## rvb2, RuvB-like helicase 2, Schizosaccharomyces pombe

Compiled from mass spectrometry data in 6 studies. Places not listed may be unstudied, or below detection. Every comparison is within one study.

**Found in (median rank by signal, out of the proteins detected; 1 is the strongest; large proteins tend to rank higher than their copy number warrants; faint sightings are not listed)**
* cultured cells	#490 of 1800 (4 studies, 460 to 600)

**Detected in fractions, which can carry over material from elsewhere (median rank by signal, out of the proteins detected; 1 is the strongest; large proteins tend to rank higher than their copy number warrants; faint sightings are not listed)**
* cultured cells, culture medium	#590 of 2800 (1 study)

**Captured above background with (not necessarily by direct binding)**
* GFP-CENP-A (Cnp1) pull-down vs untagged control, in anti-GFP pull-downs of MNase-solubilized chromatin from fission yeast cells: 19× (n=4)
* Hap2-GFP pull-down vs untagged control, in anti-GFP pull-downs from fission yeast cells: 360× (n=3)
* Ino80-3HA pull-down vs untagged control, in anti-HA pull-downs from fission yeast cells: 660× (n=3)